## NAGS N-acetylglutamate synthase, mitochondrial in Homo sapiens

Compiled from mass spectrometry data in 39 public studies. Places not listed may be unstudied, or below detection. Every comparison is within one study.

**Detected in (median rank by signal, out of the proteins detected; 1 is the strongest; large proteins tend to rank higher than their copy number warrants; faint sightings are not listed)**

primary hepatocytes  no. 1700 of 5400 (2 studies, 1400 to 1900)
hepatocytes  no. 1600 of 3800 (6 studies, 1300 to 2300)
liver  no. 1800 of 4900 (15 studies, middle half 1500 to 2000)
liver spheroids  no. 3000 of 5900 (1 study)
SW1463 cells  no. 4900 of 8600 (1 study)
mesenchymal stem cells  no. 4200 of 6300 (1 study)
jejunal enterocytes  no. 4300 of 6200 (1 study)
MDA-MB-231 cells  no. 5900 of 9500 (2 studies, 5500 to 6400)

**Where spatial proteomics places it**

mitochondrion  NCI-H1975 cells

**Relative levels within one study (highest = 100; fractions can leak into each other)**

hepatocytes 100, Kupffer cells 2

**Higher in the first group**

alpha variant SARS-CoV-2 (7 days) vs not infected [human Calu-3 lung adenocarcinoma cells]: 1.4× (n=3)
auxin-induced UPF1 depletion (12 h) vs DMSO [human HCT116 cells with auxin-inducible degron-tagged UPF1]: 1.6× (n=3)
auxin-induced UPF1 depletion (15 h) vs DMSO [human HCT116 cells with auxin-inducible degron-tagged UPF1]: 1.8× (n=5)
auxin-induced UPF1 depletion (18 h) vs DMSO [human HCT116 cells with auxin-inducible degron-tagged UPF1]: 1.7× (n=5)
auxin-induced UPF1 depletion (24 h) vs DMSO [human HCT116 cells with auxin-inducible degron-tagged UPF1]: 2.2× (n=4)
diclofenac vs DMSO vehicle [human HepG2 hepatoma cells]: 2.2× (n=3)
erdafitinib-resistant vs parental [human JMSU1 bladder cancer cells]: 3.7× (n=3)
hypoxia (1% O2, 24 h) vs normoxia (20% O2, 24 h) [primary proximal tubular epithelial cells cultured from human kidney]: 1.3× (n=3)

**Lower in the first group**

STBD1 siRNA knockdown vs control siRNA [human clear cell renal cell carcinoma (ccRCC) cell line cells]: 2.1× (n=3)
CB039 (24 h) vs DMSO [human HCT-116 colon cancer cells]: 1.6× (n=4)
JMJD5 knockout vs wild type [human HepG2 cells]: 1.6× (n=3)
SARS-CoV infection (48 h) vs mock [human Huh7 hepatoma cells]: 1.3× (n=3)
day 1 vs day 0 of neuronal differentiation [H9 human embryonic stem cells differentiating into induced neurons by NGN2 induction]: 2.1× (n=2)
day 2 vs day 0 of neuronal differentiation [H9 human embryonic stem cells differentiating into induced neurons by NGN2 induction]: 2.6× (n=2)
day 4 vs day 0 of neuronal differentiation [H9 human embryonic stem cells differentiating into induced neurons by NGN2 induction]: 4.6× (n=2)
day 6 vs day 0 of neuronal differentiation [H9 human embryonic stem cells differentiating into induced neurons by NGN2 induction]: 5.8× (n=2); this study has 3 more such comparisons
hepatocellular carcinoma tumor vs adjacent non-tumor tissue [liver tissue from patients with hepatocellular carcinoma]: 3.2× (n=124)
lymphocyte-rich hepatocellular carcinoma vs adjacent normal tissue [formalin-fixed paraffin-embedded liver tissue from patients with hepatocellular carcinoma]: 2.9× (n=13)
palbociclib (7 days) vs DMSO, in serum-containing medium [human MDA-MB-231 breast cancer cells]: 2.5× (n=2)
palbociclib (7 days) vs DMSO, serum-free medium for the last 24 h [human MDA-MB-231 breast cancer cells]: 2.1× (n=3)

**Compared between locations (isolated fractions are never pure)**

hepatic stellate cells vs hepatocytes [Homo sapiens]: quantified only in Hepatocytes (n=3)